SPCC1281.03c ER membrane protein complex subunit 4 in Schizosaccharomyces pombe

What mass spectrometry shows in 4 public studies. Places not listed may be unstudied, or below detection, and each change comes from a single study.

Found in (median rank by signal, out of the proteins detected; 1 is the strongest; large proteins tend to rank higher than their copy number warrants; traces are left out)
- cultured cells — #2200 of 3600 (1 study)

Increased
- thiamine (6 h, slp1 repression) vs 0 h — fission yeast p41-nmt1:slp1 cells grown in EMM — 1.5× (n=4)
- phosphate starvation for 12 h vs phosphate-replete medium — culture medium of Schizosaccharomyces pombe cells grown in defined synthetic medium for 12 h — 2.7× (n=3)

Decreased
- phosphate-free medium for 24 h vs before starvation — Schizosaccharomyces pombe whole-cell lysates — 1.5×